## Mus musculus Sh3tc1, SH3 domain and tetratricopeptide repeats 1

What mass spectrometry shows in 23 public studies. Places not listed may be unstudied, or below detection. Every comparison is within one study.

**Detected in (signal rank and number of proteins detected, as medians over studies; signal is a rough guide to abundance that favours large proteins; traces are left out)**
liver endothelial cells; rank 750 of 4100 (1 study)
liver sinusoidal endothelial cells; rank 1200 of 6500 (1 study)
glomerular endothelial cells; rank 1500 of 4000 (1 study)
kidney glomerulus; rank 2600 of 8800 (1 study)
glomeruli; rank 3400 of 9700 (1 study)
femur; rank 3100 of 6200 (1 study)
peritoneal macrophages; rank 3300 of 6800 (1 study)
kidney; rank 3700 of 7900 (5 studies, 2400 to 5100)
kidney tubules; rank 3400 of 6600 (1 study)
pelvis; rank 3700 of 6100 (1 study)
lung; rank 4400 of 8200 (4 studies, 3600 to 5800)
heart; rank 3800 of 5500 (1 study)
microglia; rank 4200 of 6300 (1 study)
gonadal white adipocytes; rank 4700 of 7600 (1 study)
liver; rank 5400 of 8600 (3 studies, 5400 to 5800)
brain; rank 6800 of 11000 (1 study)

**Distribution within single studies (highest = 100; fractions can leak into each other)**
glomerular endothelial cells 100
kidney 100, liver 45, brain 25

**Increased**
kidney of C57BL/6J mice | 4 weeks vs 1 week of age | 1.7× (n=10)

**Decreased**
intestinal epithelial cells isolated from the colon of mice | wild-type Citrobacter rodentium infection vs uninfected | 1.4× (n=2)

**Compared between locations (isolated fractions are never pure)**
Mus musculus | kidney vs brain | 3.9× higher (n=2)
Mus musculus nuclear extract | kidney vs liver, ZT7 | 5.8× higher (n=3)
Mus musculus nuclear extract | kidney vs liver, ZT10 | quantified only in Kidney ZT10 (n=3)
Mus musculus | liver vs brain | 1.8× higher (n=2)
Mus musculus | mesangial cells vs endothelial cells | quantified only in endothelial (n=5)
Mus musculus | podocytes vs endothelial cells | quantified only in endothelial (n=5)

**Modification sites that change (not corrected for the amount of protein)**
S105 phosphorylation (G3X9F6): mouse 3T3-L1 adipocytes differentiated in culture | chronic insulin vs untreated, both insulin-stimulated | 1.8× higher (n=4)
S481 phosphorylation (Q3TD36): quiescent primary lung fibroblasts from mice, grown to confluence in culture | 32 °C vs 37 °C, both in 350 mOsm/l medium | 2.8× higher (n=2)
S481 and/or S482 phosphorylation (G3X9F6): mouse 3T3-L1 adipocytes differentiated in culture | dexamethasone vs untreated, both unstimulated | 4.6× lower (n=4)